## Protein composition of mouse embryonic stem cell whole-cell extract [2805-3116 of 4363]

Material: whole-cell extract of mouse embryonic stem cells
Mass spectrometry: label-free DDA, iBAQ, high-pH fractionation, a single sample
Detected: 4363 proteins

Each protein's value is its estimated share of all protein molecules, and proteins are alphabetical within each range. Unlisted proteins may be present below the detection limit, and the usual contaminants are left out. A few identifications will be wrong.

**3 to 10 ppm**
Symbol	Protein id
Acadl	P51174
Ahctf1	Q8CJF7
Ak6	Q8VCP8
Alg13	Q9D8C3
Ankzf1	Q80UU1
Appl1	Q8K3H0
Arfgap1	Q9EPJ9
Armc9	Q9D2I5
Atg13	Q91YI1
Bag2	Q91YN9
Bcas3	B1AR74
Brox	Q8K2Q7
Cdc42ep4	Q9JM96
Cdk10	Q3UMM4
Cep41	Q99NF3
Chchd7	Q8K2Q5
Clasp2	Q8BRT1
Cpsf1	Q9EPU4
Crnkl1	P63154
Crtc2	Q3U182
Dhrs4	Q99LB2
Dynlt1	P51807
Edc3	Q8K2D3
Eif4enif1	Q9EST3
Eif5b	Q05D44
Elf2	Q9JHC9
Ep300	B2RWS6
Eps15l1	Q60902
Eral1	Q9CZU4
Erich1	E9PY43
Exoc8	Q6PGF7
Gabpb2	P81069
Gmds	Q8K0C9
Gnpat	P98192
Golt1b	Q9CR60
Hsd17b4	P51660
Huwe1	Q7TMY8
Jade3	Q6IE82
Kdm2a	P59997
Kif3a	P28741
Lbr	Q3U9G9
Ltv1	Q6NSQ7
Maea	Q4VC33
Mcrip1	Q3UGS4
Med17	Q8VCD5
Mphosph6	Q9D1Q1
Mrpl28	Q9D1B9
Mrps10	Q80ZK0
Ndufs7	Q9DC70
Nedd4l	Q8CFI0
Nrde2	Q80XC6
Nub1	P54729
Nudcd1	Q6PIP5
Nup155	Q99P88
Pawr	Q925B0
Pdcd4	Q61823
Pdcl	Q9DBX2
Pgrmc1	O55022
Pipox	Q9D826
Pkn2	Q8BWW9
Ppme1	Q8BVQ5
Pusl1	A2ADA5
Rab3a	P63011
Rab3b	Q9CZT8
Rhot1	Q8BG51
Rimoc1	Q8BR90
Ripk3	Q9QZL0
Rpp40	Q8R1F9
Rragc	Q99K70
Sall4	Q8BX22
Sgpl1	Q8R0X7
Skic3	F8VPK0
Smpd4	Q6ZPR5
Stam2	O88811
Stmn2	P55821
Sufu	Q9Z0P7
Sugp1	Q8CH02
Tasor	Q69ZR9
Tbc1d10b	Q8BHL3
Trip4	Q9QXN3
Tst	P52196
Tubg1/Tubg2	P83887
Ube4b	Q9ES00
Usp36	B1AQJ2
Wdr4	Q9EP82
Xab2	Q9DCD2
Zc3hav1	Q3UPF5

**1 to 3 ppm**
Symbol	Protein id
2310022A10Rik	Q8R3Y5
Abraxas2	Q3TCJ1
Acbd6	Q9D061
Adam17	Q9Z0F8
Adnp	Q9Z103
Afg3l2	Q8JZQ2
Agfg1	Q8K2K6
Ahsa2	Q8N9S3
Aip	O08915
Akr7a2	Q8CG76
Ankrd10	Q99LW0
Ap2a2	P17427
Ap3b1	Q9Z1T1
Aqr	Q8CFQ3
Arhgef7	Q9ES28
Armc6	Q8BNU0
Asb3	Q9WV72
Atg16l1	Q8C0J2
Atp6v0d1	P51863
Atrx	Q61687
Atxn3	Q9CVD2
Baz2a	Q91YE5
Bbx	Q8VBW5
Bckdk	O55028
Brd3	Q8K2F0
Calu	O35887
Cbl	P22682
Ccdc28b	Q8CEG5
Ccdc85c	E9Q6B2
Ccz1	Q8C1Y8
Cdca5	Q9CPY3
Cdca7	Q9D0M2
Cdk7	Q03147
Cenpl	Q3U3S3
Cers2	Q924Z4
Chaf1a	Q9QWF0
Champ1	Q8K327
Clcn2	Q9R0A1
Clpb	Q60649
Clpx	Q9JHS4
Cnot7	Q60809
Cog1	Q9Z160
Cog6	Q8R3I3
Crabp2	P22935
Crk	Q64010
Crlf3	Q9Z2L7
Ctsa	P16675
Cul3	Q9JLV5
Dcxr	Q91X52
Ddhd2	Q80Y98
Dera	Q91YP3
Dgcr8	Q9EQM6
Dnajc13	G3X922
Dpm1	O70152
Ech1	O35459
Eif2d	Q61211
Enpp3	Q6DYE8
Esco2	Q8CIB9
Espl1	P60330
Ess2	Q3UFM6
Exosc6	Q8BTW3
Ezh1	P70351
Fads1	Q920L1
Fam114a2	Q8VE88
Fam98a	Q3TJZ6
Fig4	Q91WF7
Fpgs	P48760
Gemin5	Q8BX17
Ggct	Q9D7X8
Gltp	Q9JL62
Gnb1l	Q9EQ15
Gnpda1	O88958
Gprc5a	Q8BHL4
Grtp1	Q9D3N8
Gsk3a	Q2NL51
Gtf2h1	Q9DBA9
Gtf3c3	Q3TMP1
Hmg20a	Q9DC33
Hnrnpul1	Q8VDM6
Hook1	Q8BIL5
Hs1bp3	Q3TC93
Ifi35	Q9D8C4
Ilk	O55222
Irf3	P70671
Iws1	Q8C1D8
Katnbl1	Q9CWJ3
Kdm3b	Q6ZPY7
Kdm8	Q9CXT6
Kin	Q8K339
Krt18	P05784
Kti12	Q9D1R2
Lad1	P57016
Lmna	P48678
Lrpap1	P55302
Lrr1	D3YY91
Lss	Q8BLN5
Mapk8	Q91Y86
Metap2	O08663
Mettl2	Q8BMK1
Mis18a	Q9CZJ6
Mkln1	O89050
Mocs3	A2BDX3
Mpp1	P70290
Mrpl24	Q9CQ06
Mrpl50	Q8VDT9
Msantd2	Q6NZR2
Msi2	Q920Q6
Msto1	Q2YDW2
Mtpap	Q9D0D3
Mvp	Q9EQK5
Myo1c	Q9WTI7
Nacc1	Q7TSZ8
Naprt	Q8CC86
Nek7	Q9ES74
Nelfb	Q8C4Y3
Nhlrc2	Q8BZW8
Nipsnap2	O55126
Nploc4	P60670
Nrbf2	Q8VCQ3
Nsmce4a	G3XA30
Nt5c2	Q3V1L4
Nt5dc1	Q8C5P5
Nucb1	Q02819
Ociad1	Q9CRD0
Orc5	Q9WUV0
Ott	Q62012
Pak1	O88643
Pank4	Q80YV4
Pcm1	Q9R0L6
Pet100	P0DJE0
Pex19	Q8VCI5
Pex3	Q9QXY9
Phaf1	Q922R1
Phf13	Q8K2W6
Pkp2	Q9CQ73
Plaa	P27612
Plekha7	Q3UIL6
Pml	Q60953
Pnma5	Q5DTT8
Ppip5k2	Q6ZQB6
Ppp1r21	Q3TDD9
Ppp4r3a	Q6P2K6
Prep	Q9QUR6
Prim2	P33610
Prp4k	Q61136
Prpf31	Q8CCF0
Pten	O08586
Ptpn2	Q06180
Pwp2	Q8BU03
Pxn	Q8VI36
Rab11fip1	Q9D620
Rabgef1	Q9JM13
Ralb	Q9JIW9
Ranbp10	Q6VN19
Rars2	Q3U186
Rhpn2	Q8BWR8
Riok2	Q9CQS5
Rnf114	Q9ET26
Rnf169	E9Q7F2
Rrbp1	Q99PL5
Rsbn1l	D3Z0K6
Safb2	Q80YR5
Samd4b	Q80XS6
Sec14l2	Q99J08
Sec24a	Q3U2P1
Selenof	Q9ERR7
Slc12a7	Q9WVL3
Slc16a3	P57787
Smad1	P70340
Smg5	Q6ZPY2
Smg6	P61406
Snf8	Q9CZ28
Snx11	Q91WL6
Snx6	Q6P8X1
Spp1	P10923
Spred2	Q924S7
Srbd1	Q497V5
Strn3	Q9ERG2
Stx8	O88983
Tarbp2	P97473
Tceal8	Q9CZY2
Tdrp	Q8C5P7
Tet1	Q3URK3
Tfe3	Q64092
Thtpa	Q8JZL3
Tinf2	Q9QXG9
Tkfc	Q8VC30
Tle3	Q08122
Tmed7	E9Q7G1
Topbp1	Q6ZQF0
Tpm2	P58774
Tprn	A2AI08
Trabd	Q99JY4
Trim25	Q61510
Trmt5	Q9D0C4
Trnt1	Q8K1J6
Tsnax	Q9QZE7
Ttk	P35761
Ubr7	Q8BU04
Ubxn4	Q8VCH8
Ugdh	O70475
Uri1	Q3TLD5
Usp28	Q5I043
Usp38	Q8BW70
Utp11	Q9CZJ1
Utp20	Q5XG71
Utp25	Q8BTT6
Vps29	Q9QZ88
Vrk3	Q8K3G5
Xrcc5	P27641
Xrn2	Q9DBR1
Ybx2	Q9Z2C8
Yipf3	Q3UDR8
Ylpm1	Q9R0I7
Zc2hc1a	Q8BJH1
Zc3h10	Q8R205
Zc3h15	Q3TIV5
Zc3hav1l	Q8BFR1
Zfp383	A0A087WRR7
Zfp42	P22227
Zfp984	A2A7A2
Zfpl1	Q9DB43
Zglp1	Q1WG82
Znf281	Q99LI5
Zscan10	Q3URR7